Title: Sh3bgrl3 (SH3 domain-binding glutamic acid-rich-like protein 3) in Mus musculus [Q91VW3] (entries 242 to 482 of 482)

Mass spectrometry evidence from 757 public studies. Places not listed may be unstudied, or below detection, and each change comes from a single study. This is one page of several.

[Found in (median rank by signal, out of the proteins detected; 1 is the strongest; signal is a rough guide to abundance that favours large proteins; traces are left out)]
- somites: rank 2100 of 7500 (1 study)
- cardiac endothelial cells: rank 1100 of 2100 (1 study)
- anterior presomitic mesoderm: rank 2100 of 7500 (1 study)
- pancreatic islets: rank 1900 of 5900 (5 studies, 810 to 5500)
- quadriceps muscle: rank 1600 of 4000 (3 studies, 1200 to 2600)
- liver sinusoidal endothelial cells: rank 2100 of 6500 (1 study)
- colon epithelial cells: rank 1800 of 4700 (5 studies, 1400 to 5300)
- cortical neurons (Mus musculus with West Nile virus): rank 1800 of 4800 (1 study)
- Pfa1 cells: rank 1700 of 4100 (1 study)
- kidney (Mus musculus with Mouse kidney parvovirus): rank 1200 of 2100 (1 study)
- neocortex: rank 1900 of 5100 (1 study)
- right atrium: rank 2000 of 5500 (2 studies, 1900 to 2100)
- mammary xenograft tumor (Homo sapiens with Mus musculus): rank 2400 of 8100 (1 study)
- heart infarct border zone: rank 1400 of 2900 (1 study)
- mixed forebrain culture: rank 1600 of 3300 (1 study)
- MH22a cells: rank 2200 of 6300 (1 study)
- retinal progenitor cells: rank 1900 of 4700 (1 study)
- kidney glomerulus: rank 2600 of 8800 (1 study)
- flexor digitorum brevis muscle: rank 1100 of 1700 (1 study)
- embryo: rank 2000 of 5400 (2 studies, 650 to 3400)
- cardiomyocytes: rank 2100 of 5800 (2 studies, 850 to 3400)
- embryonic stem cells: rank 2000 of 5100 (22 studies, middle half 1100 to 2500)
- TtT/GF cells: rank 1200 of 2000 (1 study)
- hippocampal neurons: rank 2400 of 7300 (2 studies, 1700 to 3100)
- skeletal muscle: rank 1700 of 3800 (7 studies, 710 to 2300)
- aortic root: rank 1400 of 2400 (1 study)
- round spermatids: rank 2300 of 6100 (2 studies, 1100 to 3400)
- reprogrammed hepatocytes: rank 1800 of 3800 (1 study)
- pulmonary artery smooth muscle cells: rank 1400 of 2200 (1 study)
- C2C12 cells: rank 2300 of 6100 (2 studies, 860 to 3700)
- small intestine epithelium: rank 1900 of 4200 (2 studies, 1800 to 2000)
- N9 microglia: rank 2300 of 6300 (1 study)
- liver: rank 2200 of 5400 (57 studies, middle half 1800 to 3000)
- left atrium: rank 2200 of 5300 (2 studies, 2000 to 2400)
- kidney medullary cells: rank 2000 of 4200 (1 study)
- LM3 cells: rank 2400 of 5800 (1 study)
- pancreatic beta cells: rank 1600 of 2700 (2 studies, 430 to 2800)
- glomerular endothelial cells: rank 2000 of 4000 (1 study)
- neural stem cells: rank 2000 of 4000 (3 studies, 1200 to 5800)
- reticulocytes: rank 1600 of 2500 (1 study)
- gastrocnemius muscle: rank 2100 of 4100 (3 studies, 2000 to 2400)
- pluripotent stem cells: rank 2700 of 7000 (1 study)
- NSC-34 cells: rank 2600 of 6300 (1 study)
- spinal cord neural stem cells: rank 2400 of 5400 (1 study)
- Y1 cells: rank 1900 of 3400 (1 study)
- intestinal organoids: rank 2300 of 4600 (3 studies, 1300 to 2600)
- rectus femoris muscle: rank 1800 of 2700 (1 study)
- lymph node T cells: rank 2900 of 7000 (1 study)
- gastruloids: rank 2500 of 5000 (1 study)
- Th2 cells: rank 3000 of 7200 (2 studies, 3000 to 3100)
- LLC cells: rank 2700 of 5500 (1 study)
- ventral tegmental area: rank 2100 of 3200 (1 study)
- embryo head: rank 3100 of 7400 (1 study)
- liver endothelial cells: rank 2300 of 4100 (1 study)
- tendon: rank 2200 of 3600 (1 study)
- spinal cord stem cell cultures: rank 2600 of 4900 (1 study)
- alveolar type 2 cells: rank 2300 of 3700 (1 study)
- hepatocytes: rank 2800 of 5800 (2 studies, 1200 to 4500)
- cortical astrocytes: rank 3100 of 6500 (1 study)
- gastric epithelial cells: rank 2500 of 4400 (1 study)
- heart left ventricle: rank 2600 of 4600 (4 studies, 1800 to 3300)
- forebrain excitatory neurons: rank 2800 of 4700 (1 study)
- podocytes: rank 3700 of 7400 (1 study)
- lung fibroblasts: rank 3600 of 7100 (1 study)
- B16 cells: rank 3400 of 5600 (1 study)
- hepatoma cells: rank 4500 of 8600 (1 study)
- diaphragm: rank 3900 of 6100 (1 study)

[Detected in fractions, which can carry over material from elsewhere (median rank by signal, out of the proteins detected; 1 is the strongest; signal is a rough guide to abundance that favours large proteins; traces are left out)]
- bone marrow, cytoplasm: rank 84 of 7300 (1 study)
- gonadal white adipocytes, culture medium: rank 84 of 6900 (1 study)
- cortical neuron neurites, neurites: rank 69 of 4500 (1 study)
- bone marrow neutrophils, neutrophil extracellular traps: rank 70 of 4600 (1 study)
- bone marrow neutrophils, neutrophil extracellular traps (Mus musculus with SFTS virus): rank 81 of 4200 (1 study)
- cytotoxic T cells, culture medium: rank 43 of 1000 (1 study)
- brain microvessels, microvascular fragments: rank 220 of 9100 (1 study)
- cortical neuron soma, soma: rank 230 of 5800 (1 study)
- brain, peptide fraction (molecular weight cut-off filtrate): rank 83 of 630 (1 study)
- bone marrow, membranes: rank 310 of 8500 (1 study)
- mesothelial cells, cytosol: rank 220 of 4200 (1 study)
- bone marrow-derived macrophages, culture medium: rank 120 of 1200 (1 study)
- hippocampus, cytosol: rank 310 of 7800 (1 study)
- E0771 LM2 cells, plasma membrane: rank 230 of 3300 (1 study)
- blood serum, VLDL: rank 130 of 960 (1 study)
- cerebral cortex, cytosol: rank 410 of 8200 (1 study)
- bone marrow c-Kit+ cells, culture medium: rank 150 of 1000 (1 study)
- mast cells, secretome: rank 87 of 340 (1 study)
- mast cell intracellular traps, secretome: rank 100 of 440 (1 study)
- 9091 pancreatic cancer cells, culture medium: rank 260 of 2700 (1 study)
- small intestinal epithelial cells, cytosol: rank 400 of 4900 (1 study)
- hippocampus, soluble fraction: rank 230 of 1500 (1 study)
- RAW264.7 cells, culture medium: rank 160 of 680 (1 study)
- dental epithelium, nucleus: rank 310 of 2000 (1 study)
- T-cell blasts, exosomes: rank 440 of 3100 (1 study)
- fibroblasts, culture medium: rank 360 of 1900 (2 studies, 120 to 600)
- Neuro-2a cells, soluble fraction: rank 300 of 1300 (1 study)
- inferior colliculus, synaptosome-enriched P2 fraction: rank 600 of 4700 (1 study)
- iKras PDAC cells, OOPS organic phase: rank 500 of 2600 (1 study)
- cortical cultures, culture medium (Mus musculus with Human alphaherpesvirus 1): rank 500 of 2600 (1 study)
- cytotoxic T cells, extracellular vesicles: rank 390 of 1500 (1 study)
- 8661 pancreatic cancer cells, culture medium: rank 530 of 2600 (1 study)
- brain, synaptoneurosomes: rank 680 of 4300 (1 study)
- hepatic stellate cells, cytosol: rank 610 of 3100 (1 study)
- striatum, synaptosomes: rank 980 of 7800 (1 study)
- frontal cortex, synaptosomes: rank 620 of 3000 (1 study)
- brain and spinal cord, myelin: rank 750 of 4400 (1 study)
- astrocytes, culture medium: rank 670 of 3400 (1 study)
- brain, mitochondria: rank 680 of 3100 (1 study)
- cortical cultures, culture medium: rank 630 of 2500 (1 study)
- cerebral cortex, synaptosomes: rank 1200 of 8100 (1 study)
- cerebral cortex, synaptoneurosomes: rank 1200 of 8600 (1 study)
- hippocampus, synaptosomes: rank 1100 of 6600 (2 studies, 950 to 1200)
- T-cell blasts, T-cell immunological synaptosomes: rank 780 of 3300 (1 study)
- bone marrow-derived dendritic cells, phagosomes: rank 660 of 2300 (1 study)
- cancer-associated fibroblasts, culture medium: rank 980 of 3400 (1 study)
- embryonic stem cells, chromatin: rank 1700 of 7900 (1 study)
- lung, nuclear extract: rank 1900 of 7400 (1 study)
- small intestinal epithelial cells, membranes: rank 1800 of 6400 (1 study)
- kidney, nuclear extract: rank 2000 of 7200 (1 study)

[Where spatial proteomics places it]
- cytosol: E14TG2a cells
- cytoplasm: liver

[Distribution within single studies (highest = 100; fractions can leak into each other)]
- spleen 100, lung 22, telencephalon 22, cerebellum 12, down to liver 5
- brain 100, kidney 66, liver 24
- spleen 100, thymus 49, lung 15
- late 2-cell embryo 100, late 1-cell embryo 100, MII oocytes 97, 4-cell embryo 90, down to blastocyst 33
- microglia 100, BV-2 cells 65, cultured microglia 32
- hippocampus 100, cerebral cortex 71, cerebellum 37
- brain 100, kidney 42, liver 19
- brain 100, bone marrow 83, spleen 60, subcutaneous white adipose tissue 54, down to liver 16
- sciatic nerve 100, dorsal root ganglion 63, dorsal spinal cord 49, paw skin 37
- fractions of neural stem cells: cytosol 100, whole 40, nucleus 10
- hippocampus 100, frontal cortex 96, septum 91, striatum 75, down to cerebellum 33
- fractions of 4T1 cells: blebbisomes 100, motile vesicles 41, large extracellular vesicles 26, small extracellular vesicles 19, down to 2800 g pellet 11

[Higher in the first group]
- low-quality vs standard-quality feeder layer, medium at 16 h, in conditioned medium of lethally irradiated mouse 3T3-J2 fibroblast feeder cells: 1.8× (n=3)
- trametinib plus nintedanib (7 days) vs untreated, in secreted proteins in concentrated culture supernatant of mouse 9091 pancreatic cancer cells: 1.9× (n=3)
- day 17 vs day 11, in amniotic fluid of mouse fetuses: 2.9× (n=3)
- high-fat diet vs normal chow diet, in aorta arch of adult male Ldlr-/- mice: 2.1× (n=5)
- high-fat diet vs regular chow diet, 6 months, in aorta of Ldlr-deficient mice: 1.5× (n=4)
- high-fat diet vs normal chow diet, in interscapular brown adipose tissue of mice: 1.6× (n=4)
- insulin (10 nM, 6 h) vs untreated, in conditioned serum-free medium of differentiated C2C12 myotubes: 1.6× (n=5)
- insulin glargine vs vehicle, in Atm knockout, in cerebellum of adult mice: 2× (n=3)
- Hpb infection (day 14) vs naive, in control mice, in duodenum of adult MCPT5WT x ST2f/f littermate control mice: 1.6× (n=4)
- 8 weeks high-fat diet vs 8 weeks regular chow, in epididymal visceral white adipose tissue of mice: 14× (n=5)
- 4 weeks high-fat diet then 4 weeks chow vs 8 weeks regular chow, in epididymal visceral white adipose tissue of mice: 12× (n=5)
- Elp3 knockout vs control, both DMSO, in mouse EPP2 pancreatic cancer cells with doxycycline-induced Cas9: 1.6× (n=5)
- 50 nM rapamycin (40 h) vs DMSO in control cells, in mouse EPP2 pancreatic cancer cells with doxycycline-induced Cas9: 1.7× (n=5)
- 50 nM rapamycin (40 h) vs DMSO in Ctu1 knockout cells, in mouse EPP2 pancreatic cancer cells with doxycycline-induced Cas9: 1.6× (n=5)
- medium from Atg7 knockout adipocytes vs medium from wild type adipocytes, both on high-fat diet, in medium conditioned for 24 h by gonadal white adipose tissue adipocytes from high-fat-diet-fed mice: 2.3× (n=4)
- heterozygous Chchd10 mutant knock-in vs wild type, in heart tissue of mice: 1.5× (n=4)
- AAV wild-type Rbm20 vs PBS, in wild-type mice, in hearts of mice: 1.6× (n=4)
- Lrrc58 siRNA B vs scramble siRNA, in primary hepatocytes isolated from mouse liver, cultured: 1.3× (n=5)
- day 4 neutrophils vs day 0 progenitors, control cells, in neutrophils differentiated from mouse Hoxb8 cells for 4 days vs mouse Hoxb8 cell-derived progenitors, before differentiation: 2.6× (n=3)
- transfected Kdo2-lipid A (1 ng/mL, 24 h) vs untreated, in immortalized bone-marrow-derived macrophages from mice: 1.5× (n=3)
- Stard7 intestinal epithelial knockout vs Stard7 floxed control, in Apc+/Min mice, in intestinal crypts from 100-day-old Apc+/Min mice: 1.7× (n=5)
- CDAHFD vs regular chow, in liver of mice: 1.9× (n=6)
- CCl4 vs olive oil control, in liver of male C57BL/6 mice: 2× (n=3)
- hepatocyte Tsc1 knockout with RagA GTP vs wild type, in livers of adult female mice after 24 h fasting: 2× (n=4)
- advanced NASH (fibrotic) vs normal, in liver of mice: 2.3× (n=8)
- high-fat diet vs regular chow diet, 3 months, in liver of Ldlr-deficient mice: 4.1× (n=6)
- high-fat diet vs regular chow diet, 6 months, in liver of Ldlr-deficient mice: 4.3× (n=6)
- hepatocyte-specific Atg7 knockout vs control, in cytoplasmic fraction of livers from 3-month-old C57BL/6 mice: 3.3×
- hepatocyte Atg7 knockout with p62 S351A vs control, in cytoplasmic fraction of livers from 3-month-old C57BL/6 mice: 2.9×
- lorlatinib vs DMSO, in mouse lung tumor-derived cells expressing Eml4-Alk variant 3: 2.5× (n=4)
- IL-4 vs untreated, in cultured primary mouse mast cells: 2.1× (n=4)
- IgE and IL-4 vs untreated, in cultured primary mouse mast cells: 2.2× (n=4)
- IgE and IL-33 vs untreated, in cultured primary mouse mast cells: 2.9× (n=4)
- IL-4 and IL-33 vs untreated, in cultured primary mouse mast cells: 3.2× (n=4)
- IgE, IL-4 and IL-33 vs untreated, in cultured primary mouse mast cells: 3.4× (n=4)
- monocytic MDSC vs TAM, in purified monocytic myeloid-derived suppressor cells differentiated ex vivo from bone marrow of C57BL/6 mice vs ex vivo differentiated bone marrow-derived myeloid cells of C57BL/6 mice cultured in B16F0-MCSF conditioned medium: 2.6× (n=3)
- Pkp2 conditional knockout vs control, in right ventricle of mice: 1.9× (n=5)
- 4 weeks vs 1 week of age, in spleen of C57BL/6J mice: 2.8× (n=10)
- smooth muscle-specific LRP1 knockout vs wild type, in superior mesenteric artery of 14-week-old mice: 8.2× (n=4)
- human aromatase overexpression (AROM+) vs wild type, in testis of 11-month-old male mice: 3.7× (n=3)
- NHWD870 (4 mg/kg, 3 weeks) vs untreated, in testis of six-week-old male C57 mice: 1.7× (n=3)
- exercise training vs sedentary, in triceps muscle of mice: quantified only in Trained (n=5)
- IL-33 (day 19) vs PBS, in urine of mice: 2.3× (n=3)
- 2 weeks of hormone pellet vs before treatment, in urine of mice: 3.6× (n=8)
- 4 weeks of hormone pellet vs before treatment, in urine of mice: 5.4× (n=8)

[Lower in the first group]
- Cmtr1 conditional knockout vs control, in naive CD4 T cells from mouse lymph nodes, FACS sorted and activated for 20 h on plate-bound anti-CD3 and anti-CD28: 1.6× (n=4)
- LPS + IL-4 stimulation vs naive, in primary B cells from mouse lymph nodes, activated in culture: 2× (n=3)
- LPS and IL-4 (24 h) vs naive, in CD19+ B cells sorted from lymph nodes of adult C57BL/6 mice: 2.5× (n=3)
- anti-CD40 + IL-4 (40 h) vs naive, in B cells purified from lymph nodes of adult C57BL/6 mice: 4× (n=3)
- anti-IgM (40 h) vs naive, in B cells purified from lymph nodes of adult C57BL/6 mice: 1.6× (n=3)
- anti-IgM + anti-CD40 (40 h) vs naive, in B cells purified from lymph nodes of adult C57BL/6 mice: 2× (n=3)
- anti-IgM + anti-CD40 + IL-4 (40 h) vs naive, in B cells purified from lymph nodes of adult C57BL/6 mice: 2.6× (n=3)
- anti-IgM + IL-4 (40 h) vs naive, in B cells purified from lymph nodes of adult C57BL/6 mice: 3.3× (n=3)
- blastocyst vs full-grown oocyte, in blastocysts from C57BL/6J female x PWK/PhJ male mice, cultured in vitro from 8-cell embryos vs full-grown oocytes of C57BL/6J female mice: 3.6× (n=2)
- Compound 27 Elovl1 inhibitor (7 days) vs vehicle, in membrane fraction of bone marrow cells from INR leukemic mice co-cultured with bone marrow endothelial cells: 2× (n=3)
- PGN4.9 nanoadjuvant vs no nanoadjuvant, in IL-4-polarised macrophages, in bone marrow-derived macrophages from C57BL/6 mice differentiated in culture with M-CSF: 2× (n=3)
- Lamp2a knockout vs wild type, in cortex and hippocampus of mouse brain: 1.6× (n=3)
- CD3/CD28 activation for 24 h vs non-stimulated, empty vector, in primary CD4+ T cells from mice transduced with an empty vector: 1.8× (n=4)
- CD3/CD28 activation for 48 h vs non-stimulated, empty vector, in primary CD4+ T cells from mice transduced with an empty vector: 1.5× (n=4)
- CD3/CD28 stimulation for 48 h vs not stimulated, Foxk1 knockout, in CD8+ T cells from wild-type mice: 3.9× (n=4)
- C. rodentium-attached vs non-attached cells, wild-type infection at 6 dpi, in EpCAM+ colonic epithelial cells sorted from distal colon of C57BL/6 mice: 1.5× (n=3)
- CYLD-deficient vs wild-type, day 3 of reprogramming, in mouse embryonic fibroblasts and early iPSC colonies during reprogramming with Yamanaka factors: 2.2× (n=3)
- CYLD-deficient vs wild-type, day 4 of reprogramming, in mouse embryonic fibroblasts and early iPSC colonies during reprogramming with Yamanaka factors: 3.6× (n=3)
- 2iL to serum/LIF for 3 days vs 2iL, in mouse E14Tg2a embryonic stem cells: 1.6× (n=3)
- cyclopiazonic acid (36 h) vs untreated, in cranial motor neurons induced from mouse embryonic stem cells: 1.4× (n=2)
- maternal poly(I:C) 5 mg/kg immune activation vs PBS control, in hippocampal synaptoneurosomes from embryonic day 18 C57BL/6JRj mouse embryos: 2× (n=4)
- hypoxia (10% O2) 24 h vs normoxia, in mouse HL-1 cardiomyocyte cells: 4× (n=3)
- NPLC0393 vs no NPLC0393, both with CCl4, in liver of male C57BL/6 mice: 1.6× (n=3)
- HPRT1 DsiRNA lipid nanoparticles vs no lipid nanoparticles, LDLR knockout, in liver of mice: 1.8× (n=3)
- 4 weeks vs 1 week of age, in liver of C57BL/6J mice: 2× (n=10)
- Ba-EVs (periodontitis model) vs control EVs, in extracellular vesicles from mouse macrophage cultures: 2.2× (n=3)
- osmotic stress (sucrose 450 mosm/L, 24 h) vs control medium, both mock transfected, in mouse embryonic fibroblast (MEF) cells: 1.6× (n=5)
- osmotic stress (sucrose 450 mosm/L, 24 h) vs control medium, both Bpgm knockdown, in mouse embryonic fibroblast (MEF) cells: 1.9× (n=5)
- 24 h activation with anti-CD3/CD28 vs resting, young mice, in naive CD4+ T cells purified from spleens of mice: 2.3× (n=3)
- valinomycin vs vehicle, in mouse NIH-3T3 fibroblasts: quantified only in DMSO control (n=3)
- 24 h 2D culture of primary hepatocytes vs whole liver, in primary hepatocytes isolated from liver of adult male C57BL/6NTac mice and 2D-cultured vs liver of adult male C57BL/6NTac mice: 15× (n=8)
- LPS vs untreated, in ROSA control knockout cells, in RAW264.7-Dox-Cas9 mouse macrophage cells with Cas9 induced by doxycycline: 1.7× (n=3)
- zileuton vs vehicle gel, both with imiquimod, in back skin of adult mice: 1.8× (n=6)
- activated (CD11a-positive) vs control (CD11a-negative) CD4+ T cells, in wild-type mice, in flow-sorted splenic CD4+ T cells from Plasmodium chabaudi-infected mice at day 6 of infection: 1.7× (n=3)
- activated (CD11a-positive) vs control (CD11a-negative) CD4+ T cells, in P2rx7 knockout mice, in flow-sorted splenic CD4+ T cells from Plasmodium chabaudi-infected mice at day 6 of infection: 2.2× (n=3)
- cold (5 °C) vs thermoneutral (30 °C), 3 weeks, in subcutaneous white adipose tissue of male C57BL/6J mice: 1.9× (n=5)

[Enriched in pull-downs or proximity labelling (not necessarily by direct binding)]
- TMEM192-3xHA anti-HA LysoIP vs untagged background, cells without human APOE, in anti-HA lysosome immunoprecipitates from mouse Neuro-2a neuroblastoma cells: 7.5× (n=3)
- TMEM192-3xHA anti-HA LysoIP vs untagged background, cells expressing human APOE3, in anti-HA lysosome immunoprecipitates from mouse Neuro-2a neuroblastoma cells: 12× (n=3)

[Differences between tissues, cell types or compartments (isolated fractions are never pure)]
- MoVes vs small EVs, in extracellular vesicles from mouse 4T1 breast cancer cells: 2.5× higher (n=3)
- brain capillary fraction vs whole brain lysate, in Mus musculus: 8.5× lower (n=4)
- cerebellum vs frontal cortex, in Mus musculus: 3× lower (n=8)
- secretory progenitors and deep crypt secretory cells vs stem cells, in Mus musculus: 2.5× higher (n=3)
- tuft cells vs secretory progenitors and deep crypt secretory cells, in Mus musculus: 2× lower (n=3)
- GFP-positive interneurons vs GFP-negative cells, both sham, in Mus musculus: 6.3× lower (n=6)
- cTECs vs mTECs, in Mus musculus: 1.4× lower (n=3)
- hippocampus vs cerebral cortex, in Mus musculus: 1.5× higher (n=16)
- kidney vs brain, in Mus musculus: 1.5× lower (n=2)
- kidney vs brain, in Mus musculus: 2.4× lower (n=2)
- kidney vs liver, ZT4, in Mus musculus nuclear extract: quantified only in Kidney ZT4 (n=3)
- kidney vs liver, ZT7, in Mus musculus nuclear extract: quantified only in Kidney ZT7 (n=3)
- liver vs brain, in Mus musculus: 4.1× lower (n=2)
- liver vs brain, in Mus musculus: 5.2× lower (n=2)
- lung vs liver, in Mus musculus membranes: 4.8× higher (n=3)
- lung vs liver, ZT7, in Mus musculus nuclear extract: quantified only in Lung ZT7 (n=3)
- lung vs liver, ZT10, in Mus musculus nuclear extract: quantified only in Lung ZT10 (n=3)
- nucleus vs cytosol, in mouse neural stem cells: 9.9× lower (n=4)
- sorted mast cells vs total peritoneal exudate cells, in Mus musculus: 2.4× lower (n=6)
- pDC vs cDC2, in Mus musculus: 3.8× higher (n=4)
- podocytes vs endothelial cells, in Mus musculus: 2× lower (n=5)
- epithelial cell-enriched fraction vs whole jejunum tissue, in Mus musculus: 2.1× lower (n=9)
- exosomes vs parental cell lysate, in Mus musculus T-cell blasts: 4.3× higher (n=3)
- TIS vs parental cell lysate, in Mus musculus T-cell blasts: 4.1× higher (n=3)
- telencephalon vs cerebellum, in Mus musculus: 1.7× higher (n=4)
- thymus vs spleen, in Mus musculus: 2.3× lower (n=3)

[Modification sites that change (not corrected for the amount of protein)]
- S22 phosphorylation (Q91VW3): pilocarpine-induced status epilepticus vs mock treatment, both 4 h after, diazepam given to both, in hippocampus of adult male C57BL/6N mice: 2.2× higher (n=4)